Title: WAP, follistatin/kazal, immunoglobulin, kunitz and netrin domain containing 1 (Wfikkn1) in Rattus norvegicus

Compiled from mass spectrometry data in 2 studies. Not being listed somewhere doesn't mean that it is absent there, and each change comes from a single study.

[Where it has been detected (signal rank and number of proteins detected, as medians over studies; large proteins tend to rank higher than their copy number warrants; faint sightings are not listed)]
  cerebrospinal fluid — #150 of 480 (1 study)
  INS-1E cells — #3600 of 10000 (1 study)

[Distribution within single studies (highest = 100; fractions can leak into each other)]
  fractions of INS-1E cells: cytoplasm 100, whole 89, nucleus 63, membranes 42

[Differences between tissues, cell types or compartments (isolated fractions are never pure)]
  Rattus norvegicus INS-1E cells; membrane fraction vs total lysate: 2.5-fold lower (n=3)